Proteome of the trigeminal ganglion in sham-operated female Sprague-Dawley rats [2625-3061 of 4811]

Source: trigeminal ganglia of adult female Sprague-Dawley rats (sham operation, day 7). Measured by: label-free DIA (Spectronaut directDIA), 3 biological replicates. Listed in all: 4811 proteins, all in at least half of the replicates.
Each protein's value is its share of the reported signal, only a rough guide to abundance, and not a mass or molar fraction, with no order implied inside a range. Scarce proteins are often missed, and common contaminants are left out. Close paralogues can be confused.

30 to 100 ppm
A0A0G2JWZ2
A0A8I5ZPQ7
A0A8I6AP98
A0A8I6GHF6
Alpha-2-macroglobulin (A2m)
Monoacylglycerol lipase ABHD6 (Abhd6)
Apoptotic chromatin condensation inducer 1 (Acin1)
Actin-like protein 6A (Actl6a)
Actinin alpha 3 (Actn3)
Disintegrin and metalloproteinase domain-containing protein 17 (Adam17)
Afamin (Afm)
Retinaldehyde dehydrogenase 3 (Aldh1a3)
Aldehyde dehydrogenase family 3 member B1 (Aldh3b1)
aldehyde oxidase (Aox3)
Rho GTPase-activating protein 44 (Arhgap44)
Rho guanine nucleotide exchange factor 1 (Arhgef1)
Plasma membrane calcium-transporting ATPase 4 (Atp2b4)
ATP synthase F(0) complex subunit g, mitochondrial (Atp5mg)
BRISC and BRCA1-A complex member 1 (Babam1)
BAG family molecular chaperone regulator 5 (Bag5)
BCAS3 microtubule associated cell migration factor (Bcas3)
BolA-like protein 1 (Bola1)
Complement component 1 Q subcomponent-binding protein, mitochondrial (C1qbp)
Calcium/calmodulin-dependent protein kinase kinase 1 (Camkk1)
Coiled-coil domain-containing protein 43 (Ccdc43)
PAT complex subunit CCDC47 (Ccdc47)
Coiled-coil domain containing 92 (Ccdc92)
OX-2 membrane glycoprotein (Cd200)
Hsp90 co-chaperone Cdc37-like 1 (Cdc37l1)
CDK5 regulatory subunit-associated protein 3 (Cdk5rap3)
CUGBP Elav-like family member 2 (Celf2)
Centromere protein V (Cenpv)
Cilia- and flagella-associated protein 36 (Cfap36)
Complement factor H (Cfh)
Chitinase domain-containing protein 1 (Chid1)
Charged multivesicular body protein 5 (Chmp5)
Clavesin-1 (Clvs1)
Cytochrome c oxidase assembly factor 3 (Coa3)
Collagen alpha-1(XXVIII) chain (Col28a1)
Carboxypeptidase E (Cpe)
Cytoplasmic polyadenylation element binding protein 3 (Cpeb3)
Serine/threonine-protein phosphatase CPPED1 (Cpped1)
Cleavage and polyadenylation specificity factor subunit 6 (Cpsf6)
Cytokine receptor-like factor 3 (Crlf3)
Ketimine reductase mu-crystallin (Crym)
Quinone oxidoreductase (Cryz)
Casein kinase I isoform delta (Csnk1d)
CTP synthase 2 (Ctps2)
D-2-hydroxyglutarate dehydrogenase, mitochondrial (D2hgdh)
D3ZT16
Disheveled-associated activator of morphogenesis 1 (Daam1)
Disabled homolog 2 (Dab2)
ATP-dependent RNA helicase DDX42 (Ddx42)
Nucleoside diphosphate kinase, mitochondrial (Decr2)
DEP domain containing MTOR-interacting protein (Deptor)
Diablo IAP-binding mitochondrial protein (Diablol1)
DIS3-like exonuclease 2 (Dis3l2)
DnaJ homolog subfamily B member 6 (Dnajb6)
DnaJ heat shock protein family (Hsp40) member C13 (Dnajc13)
Dedicator of cytokinesis 11 (Dock11)
Dynein light chain Tctex-type 3 (Dynlt3)
Egl nine homolog 1 (Egln1)
Translation initiation factor eIF2B subunit alpha (Eif2b1)
Translation initiation factor eIF2B subunit delta (Eif2b4)
Eukaryotic translation initiation factor 4 gamma, 3 (Eif4g3)
Eukaryotic translation initiation factor 5B (Eif5b)
Zinc phosphodiesterase ELAC protein 2 (Elac2)
ELAV-like protein (Elavl3)
Elongator complex protein 4 (Elp4)
EMILIN-2 (Emilin2)
mannosyl-glycoprotein endo-beta-N-acetylglucosaminidase (Engase)
Ig-like domain-containing protein (ENSRNOG00000064589)
Uncharacterized protein (ENSRNOG00000068861)
Epsin-1 (Epn1)
Erbin (Erbin)
Endoplasmic reticulum lectin (Erlec1)
Enhancer trap locus 4 (Etl4)
Exocyst complex component 3 (Exoc3)
Fatty acid 2-hydroxylase (Fa2h)
Protein FAM131B (Fam131b)
Family with sequence similarity 185, member A (Fam185a)
Protein FAM210A (Fam210a)
Protein FAM98A (Fam98a)
Fibroblast growth factor 12 (Fgf12)
Fibrinogen-like 2 (Fgl2)
peptidylprolyl isomerase (Fkbp15)
FRY like transcription coactivator (Fryl)
Cyclin-G-associated kinase (Gak)
Galactose-1-phosphate uridylyltransferase (Galt)
Glucosylceramidase (Gba1)
Elongation factor G, mitochondrial (Gfm1)
Golgi apparatus protein 1 (Glg1)
Glucosamine-6-phosphate deaminase 2 (Gnpda2)
Golgi phosphoprotein 3 (Golph3)
Glycerophosphocholine phosphodiesterase GPCPD1 (Gpcpd1)
Prosaposin receptor GPR37 (Gpr37)
G-protein-signaling modulator 1 (Gpsm1)
G-rich sequence factor 1 (Grsf1)
General transcription factor II-I (Gtf2i)
Hyaluronan and proteoglycan link protein 1 (Hapln1)
Hyaluronan and proteoglycan link protein 4 (Hapln4)
Potassium/sodium hyperpolarization-activated cyclic nucleotide-gated channel 1 (Hcn1)
Histone deacetylase 11 (Hdac11)
HECT domain E3 ubiquitin protein ligase 4 (Hectd4)
Probable E3 ubiquitin-protein ligase HERC4 (Herc4)
3-hydroxyisobutyryl-CoA hydrolase, mitochondrial (Hibch)
MCTS family member 2 (Hm13)
(3R)-3-hydroxyacyl-CoA dehydrogenase (Hsd17b8)
Inactive hydroxysteroid dehydrogenase-like protein 1 (Hsdl1)
Immunoglobulin heavy constant epsilon (Ighm)
2-hydroxyacyl-CoA lyase 2 (Ilvbl)
Inter-alpha-trypsin inhibitor heavy chain H1 (Itih1)
Intersectin-1 (Itsn1)
Katanin p60 ATPase-containing subunit A-like 1 (Katnal1)
L-2-hydroxyglutarate dehydrogenase, mitochondrial (L2hgdh)
Complement C8 gamma chain (Lcn12)
Low density lipoprotein receptor adapter protein 1 (Ldlrap1)
Galectin (Lgals8)
Leucine zipper protein 1 (Luzp1)
palmitoyl-protein hydrolase (Lyplal1)
Membrane-associated guanylate kinase, WW and PDZ domain-containing protein 2 (Magi2)
Mitogen-activated protein kinase 9 (Mapk9)
Acyl-coenzyme A thioesterase MBLAC2 (Mblac2)
MIA SH3 domain ER export factor 3 (Mia3)
non-specific serine/threonine protein kinase (Mink1)
Modulator of VRAC current 1 (Mlc1)
Myeloid leukemia factor 2 (Mlf2)
MOB kinase activator 1A (Mob1a)
Methylsterol monooxygenase 1 (Msmo1)
Metastasis associated 1 family, member 2 (Mta2)
Growth factor inhibitor (Mtus1)
Matrix remodeling-associated protein 8 (Mxra8)
Myosin light chain 9 (Myl9)
N(alpha)-acetyltransferase 25, NatB auxiliary subunit (Naa25)
Cytoplasmic protein (Nck1)
Acyl carrier protein (Ndufab1)
NADH:ubiquinone oxidoreductase complex assembly factor 2 (Ndufaf2)
Nectin-1 (Nectin1)
NHL repeat-containing protein 2 (Nhlrc2)
Nucleoside diphosphate kinase (Nme3)
NPC intracellular cholesterol transporter 1 (Npc1)
NPC intracellular cholesterol transporter 2 (Npc2)
Neurotrimin (Ntm)
Diphosphoinositol polyphosphate phosphohydrolase 2 (Nudt4)
Nucleoporin 160 (Nup160)
Nucleoporin 205 (Nup205)
Nuclear pore glycoprotein p62 (Nup62)
ubiquitinyl hydrolase 1 (Otud6b)
Serine/threonine-protein kinase PAK 3 (Pak3)
Progestin and adipoQ receptor family member 8 (Paqr8)
Poly [ADP-ribose] polymerase 1 (Parp1)
Programmed cell death protein 4 (Pdcd4)
3',5'-cyclic-AMP phosphodiesterase 4B (Pde4b)
Peroxisomal membrane protein PEX14 (Pex14)
Phosphorylase b kinase regulatory subunit (Phkb)
Phosphoinositide 3-kinase regulatory subunit 4 (Pik3r4)
Phosphoinositide phospholipase C (Plch2)
5'-3' exonuclease PLD3 (Pld3)
Plexin-B1 (Plxnb1)
Plexin-B3 (Plxnb3)
Phosphopantothenoylcysteine decarboxylase (Ppcdc)
Protein phosphatase inhibitor 2 (Ppp1r2)
Pre-mRNA processing factor 40 homolog A (Prpf40a)
Pre-mRNA processing factor 8 (Prpf8)
Proteasome subunit beta type-10 (Psmb10)
Proteasome subunit beta type-7 (Psmb7)
Proteasome activator complex subunit 4 (Psme4)
Paraspeckle component 1 (Pspc1)
15-oxoprostaglandin 13-reductase (Ptgr3)
Tyrosine-protein phosphatase non-receptor type 5 (Ptpn5)
Paxillin (Pxn)
Queuosine 5'-phosphate N-glycosylase/hydrolase (Qng1)
small monomeric GTPase (Rab9b)
Rab GTPase-activating protein 1 (Rabgap1)
E3 SUMO-protein ligase RanBP2 (Ranbp2)
RAP1 GTPase activating protein 2 (Rap1gap2)
Reversion-inducing cysteine-rich protein with Kazal motifs (Reck)
RALBP1 associated Eps domain containing 1 (Reps1)
E3 ubiquitin-protein ligase RNF123 (Rnf123)
Protein rogdi homolog (Rogdi)
Large ribosomal subunit protein eL14 (Rpl14)
Large ribosomal subunit protein eL34 (Rpl34)
Large ribosomal subunit protein eL38 (Rpl38)
RNA transcription, translation and transport factor protein (Rtraf)
Protein S100-A16 (S100a16)
Sec1 family domain containing 2 (Scfd2)
Retinoid-inducible serine carboxypeptidase (Scpep1)
Serpin family F member 2 (Serpinf2)
Actin-histidine N-methyltransferase (Setd3)
Sarcoglycan, delta (Sgcd)
SH2B adapter protein 1 (Sh2b1)
Sialate O-acetylesterase (Siae)
Serine/threonine-protein kinase SIK3 (Sik3)
SKI2 subunit of superkiller complex (Skic2)
Solute carrier family 15 member 2 (Slc15a2)
Arachidonate--CoA ligase (Slc27a4)
Proton-coupled zinc antiporter SLC30A9, mitochondrial (Slc30a9)
Vesicular inhibitory amino acid transporter (Slc32a1)
Sodium-coupled neutral amino acid transporter 3 (Slc38a3)
Anion exchange protein 2 (Slc4a2)
Cationic amino acid transporter 2 (Slc7a2)
STE20-like serine/threonine-protein kinase (Slk)
SWI/SNF-related matrix-associated actin-dependent regulator of chromatin subfamily B member 1 (Smarcb1)
Structural maintenance of chromosomes protein 1A (Smc1a)
Sorting nexin-16 (Snx16)
Sorting nexin 9 (Snx9)
Vinexin (Sorbs3)
sphingosine kinase (Sphk2)
Spondin-1 (Spon1)
Spectrin beta chain (Sptb)
Spectrin, beta, non-erythrocytic 4 (Sptbn4)
Signal recognition particle subunit SRP72 (Srp72)
Signal recognition particle 9 kDa protein (Srp9)
Serine/arginine-rich splicing factor 5 (Srsf5)
Signal transducing adapter molecule 2 (Stam2)
Stromal interaction molecule 1 (Stim1)
Steryl-sulfatase (Sts)
Dolichyl-diphosphooligosaccharide--protein glycosyltransferase subunit STT3B (Stt3b)
Synaptogyrin 3 (Syngr3)
Synaptotagmin-11 (Syt11)
Synaptotagmin-like protein 2 (Sytl2)
Transcription elongation factor A protein 1 (Tcea1)
Mitochondrial import inner membrane translocase subunit Tim13 (Timm13)
Transmembrane protein 245 (Tmem245)
Tensin 2 (Tns2)
Toll-interacting protein (Tollip)
Torsin-1A-interacting protein 1 (Tor1aip1)
Nucleoprotein TPR (Tpr)
Trafficking protein particle complex subunit 8 (Trappc8)
Tetratricopeptide repeat protein 38 (Ttc38)
Tubulin gamma-1 chain (Tubg1)
Thioredoxin domain-containing protein 9 (Txndc9)
SUMO-conjugating enzyme UBC9 (Ube2i)
Uridine-cytidine kinase (Uck1)
Ubiquitin carboxyl-terminal hydrolase 4 (Usp4)
Vesicle-associated membrane protein 2 (Vamp2)
Vacuolar protein sorting-associated protein 18 homolog (Vps18)
Vacuolar protein sorting-associated protein 52 homolog (Vps52)
WASH complex subunit 4 (Washc4)
WD repeat domain 54 (Wdr54)
Y-box-binding protein 3 (Ybx3)
Protein YIPF5 (Yipf5)

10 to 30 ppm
A0A0G2K862
A0A8I5Y757
A0A8I5ZZX8
A0A8I6A0M4
A0A8I6A5U6
A0A8I6AVR1
Angio-associated, migratory cell protein (Aamp)
ATP-binding cassette, subfamily G (WHITE), member 3-like 3 (Abcg3l3)
Acyl-CoA-binding domain-containing protein 5 (Acbd5)
Acyl-CoA synthetase family member 3 (Acsf3)
Acyl-CoA synthetase short-chain family member 3, mitochondrial (Acss3)
Acylglycerol kinase, mitochondrial (Agk)
Protein argonaute-1 (Ago1)
1,5-anhydro-D-fructose reductase (Akr1e2)
Aldehyde oxidase 1 (Aox1)
Amyloid beta precursor like protein 1 (Aplp1)
Brefeldin A-inhibited guanine nucleotide-exchange protein 2 (Arfgef2)
Rho GTPase-activating protein 17 (Arhgap17)
Rho GTPase activating protein 23 (Arhgap23)
Armadillo repeat containing 6 (Armc6)
Arpin (Arpin)
cAMP-regulated phosphoprotein 19 (Arpp19)
Arsenite methyltransferase (As3mt)
Phospholipid-transporting ATPase (Atp9a)
Transcriptional regulator ATRX (Atrx)
BAG family molecular chaperone regulator 2 (Bag2)
Breakpoint cluster region protein (Bcr)
Calcium-binding and coiled-coil domain-containing protein 1 (Calcoco1)
Histone-arginine methyltransferase CARM1 (Carm1)
Caveolae-associated protein 2 (Cavin2)
E3 ubiquitin-protein ligase CBL (Cbl)
Chromobox 3 (Cbx3)
Coiled-coil and C2 domain-containing protein 1A (Cc2d1a)
Cell division cycle and apoptosis regulator protein 1 (Ccar1)
Serine/threonine-protein kinase MRCK alpha (Cdc42bpa)
Cholinephosphotransferase 1 (Chpt1)
Methylosome subunit pICln (Clns1a)
CKLF-like MARVEL transmembrane domain containing 4 (Cmtm4)
Ciliary neurotrophic factor receptor subunit alpha (Cntfr)
Ubiquinone biosynthesis protein COQ9, mitochondrial (Coq9)
Casein kinase I isoform gamma-3 (Csnk1g3)
Cullin 4A (Cul4a)
Cytohesin-1 (Cyth1)
Dishevelled associated activator of morphogenesis 2 (Daam2)
Desmin (Des)
ATP-dependent DNA/RNA helicase DHX36 (Dhx36)
Disks large-associated protein 4 (Dlgap4)
A-type potassium channel modulatory protein DPP6 (Dpp6)
Desmoplakin (Dsp)
Enhancer of mRNA-decapping protein 4 (Edc4)
Receptor protein-tyrosine kinase (Egfr)
Eukaryotic translation initiation factor 3 subunit D (Eif3d)
Eukaryotic translation initiation factor 4E (Eif4e)
Tubulin alpha chain (ENSRNOG00000070725)
Ectonucleoside triphosphate diphosphohydrolase 1 (Entpd1)
Enhancer of rudimentary homolog (Erh)
FAS-associated factor 1 (Faf1)
Oxaloacetate tautomerase FAHD1, mitochondrial (Fahd1)
Fibulin-1 (Fbln1)
NADPH:adrenodoxin oxidoreductase, mitochondrial (Fdxr)
FGGY carbohydrate kinase domain containing (Fggy)
Bis(5'-adenosyl)-triphosphatase (Fhit)
Formin 2 (Fmn2)
Glycine cleavage system H protein, mitochondrial (Gcsh)
Gfo/Idh/MocA-like oxidoreductase domain containing 2 (Gfod2)
Guanine nucleotide-binding protein G(I)/G(S)/G(O) subunit gamma-7 (Gng7)
N-acetylglucosamine-6-sulfatase (Gns)
Golgi reassembly stacking protein 2 (Gorasp2)
Glypican-1 (Gpc1)
Alanine aminotransferase 1 (Gpt)
Glutathione S-transferase A6 (Gsta6)
2-hydroxyacyl-CoA lyase 1 (Hacl1)
Hedgehog acyltransferase-like (Hhatl)
Histidine triad nucleotide binding protein 2 (Hint2)
Heterogeneous nuclear ribonucleoprotein U-like 1 (Hnrnpul1)
3-keto-steroid reductase/17-beta-hydroxysteroid dehydrogenase 7 (Hsd17b7)
Heat shock 70 kDa protein 13 (Hspa13)
Importin 9 (Ipo9)
T-cell immunomodulatory protein (Itfg1)
Integrin beta (Itgb5)
Integral membrane protein 2C (Itm2c)
Janus kinase and microtubule interacting protein 3 (Jakmip3)
Jupiter microtubule associated homolog 1 (Jpt1)
3-ketodihydrosphingosine reductase (Kdsr)
Kinesin-associated protein 3 (Kifap3)
Ragulator complex protein LAMTOR4 (Lamtor4)
Leukemia inhibitory factor receptor (Lifr)
Leucyl-cystinyl aminopeptidase (Lnpep)
U6 snRNA-associated Sm-like protein LSm4 (Lsm4)
U6 snRNA-associated Sm-like protein LSm6 (Lsm6)
MAP kinase-activating death domain protein (Madd)
Melanoma-associated antigen D1 (Maged1)
Protein mago nashi homolog (Magoh)
Dolichyl-diphosphooligosaccharide--protein glycosyltransferase subunit MAGT1 (Magt1)
MAL2A (Mal2)
eEF1A lysine and N-terminal methyltransferase (Mettl13)
Calcium uptake protein 3, mitochondrial (Micu3)
Ubiquitin carboxyl-terminal hydrolase (Mindy2)
Ubiquitin carboxyl-terminal hydrolase MINDY (Mindy3)
Motile sperm domain-containing protein 2 (Mospd2)
Myelin protein zero-like protein 1 (Mpzl1)
Large ribosomal subunit protein mL43 (Mrpl43)
Methionine-R-sulfoxide reductase B2, mitochondrial (Msrb2)
Myb-binding protein 1A (Mybbp1a)
Complex I intermediate-associated protein 30, mitochondrial (Ndufaf1)
Nuclear factor 1 A-type (Nfia)
Nucleolar protein 58 (Nop58)
RNA-binding protein Nova-1 (Nova1)
tRNA (cytosine(34)-C(5))-methyltransferase (Nsun2)
Olfactomedin-like protein 3 (Olfml3)
Prolyl 4-hydroxylase subunit alpha-1 (P4ha1)
Poly [ADP-ribose] polymerase (Parp3)
PAXX, non-homologous end joining factor (Paxx)
Thioredoxin domain containing 15 (Pcbd2)
Phosducin-like protein 3 (Pdcl3)
Dual specificity calcium/calmodulin-dependent 3',5'-cyclic nucleotide phosphodiesterase 1C (Pde1c)
PDZ and LIM domain protein 5 (Pdlim5)
PDZ and LIM domain protein 7 (Pdlim7)
Pyruvate dehydrogenase phosphatase regulatory subunit, mitochondrial (Pdpr)
Prefoldin subunit 1 (Pfdn1)
Phosphatidylinositol 4-kinase beta (Pi4kb)
85/88 kDa calcium-independent phospholipase A2 (Pla2g6)
Platelet-activating factor acetylhydrolase (Pla2g7)
Pleckstrin homology domain containing A6 (Plekha6)
Pleckstrin homology domain-containing family F member 1 (Plekhf1)
Plexin-D1 (Plxnd1)
Calcium-independent phospholipase A2-gamma (Pnpla8)
Amidophosphoribosyltransferase (Ppat)
Peptidyl-prolyl cis-trans isomerase (Ppil1)
Peptidyl-prolyl cis-trans isomerase-like 3 (Ppil3)
Protein phosphatase 1H (Ppm1h)
Serine/threonine-protein phosphatase 2A catalytic subunit alpha isoform (Ppp2ca)
Peroxiredoxin-4 (Prdx4)
Proline-rich coiled-coil 2C (Prrc2c)
Focal adhesion kinase 1 (Ptk2)
Parathymosin (Ptms)
6-pyruvoyl tetrahydrobiopterin synthase (Pts)
Pyrroline-5-carboxylate reductase (Pycr1)
UPF0235 protein C15orf40 homolog (Q505I4)
Ras-related protein Rab-31 (Rab31)
Rabenosyn, RAB effector (Rbsn)
Protein RCC2 (Rcc2)
RAB11-binding protein RELCH (Relch)
Raftlin family member 2 (Rftn2)
Regulator of microtubule dynamics protein 3 (Rmdn3)
E3 ubiquitin-protein ligase RNF170 (Rnf170)
mRNA cap guanine-N(7) methyltransferase (Rnmt)
Rabphilin-3A (Rph3a)
Large ribosomal subunit protein eL29 (Rpl29)
Small ribosomal subunit protein eS24 (Rps24)
Regulatory-associated protein of mTOR (Rptor)
Ras-related GTP-binding protein A (Rraga)
RAS related 2 (Rras2)
SUMO-activating enzyme subunit 1 (Sae1)
SAM and SH3 domain containing 1 (Sash1)
Sodium channel regulatory subunit beta-4 (Scn4b)
Translocation protein SEC62 (Sec62)
Heparin cofactor 2 (Serpind1)
SEC14 domain and spectrin repeat-containing protein 1 (Sestd1)
Solute carrier family 12 member 9 (Slc12a9)
Multidrug and toxin extrusion protein 1 (Slc47a1)
WD40 repeat-containing protein SMU1 (Smu1)
U1 small nuclear ribonucleoprotein A (Snrpa)
TSC22 domain family, member 4 (Spacdr)
SPARC-like protein 1 (Sparcl1)
Spastin (Spast)
Squalene monooxygenase (Sqle)
Serine/arginine repetitive matrix 2 (Srrm2)
Arsenite-resistance protein 2 (Srrt)
Serine and arginine rich splicing factor 10 (Srsf10)
Serine/threonine-protein kinase 3 (Stk3)
Syntaxin-6 (Stx6)
Syntaxin-8 (Stx8)
Sad1 and UNC84 domain containing 2 (Sun2)
Synapse-associated protein 1 (Syap1)
TBC1 domain family, member 10b (Tbc1d10b)
TBC1 domain family member 9B (Tbc1d9b)
Testis development-related protein (Tdrp)
Delta(14)-sterol reductase TM7SF2 (Tm7sf2)
Transmembrane 9 superfamily member (Tm9sf3)
Transmembrane protein 263 (Tmem263)
Transportin 2 (Tnpo2)
Tumor protein p53-inducible protein 11 (Tp53i11)
Cdc42-interacting protein 4 (Trip10)
Titin (Ttn)
NEDD8-conjugating enzyme UBE2F (Ube2f)
UBX domain protein 6 (Ubxn6)
ubiquitinyl hydrolase 1 (Usp31)
Vesicle-associated membrane protein 7 (Vamp7)
Vacuolar protein sorting 13 homolog C (Vps13c)
WD repeat domain 11 (Wdr11)
WD repeat domain 13 (Wdr13)
WD repeat-containing protein 48 (Wdr48)
WD repeat-containing protein 91 (Wdr91)
Zinc finger RNA-binding protein (Zfr)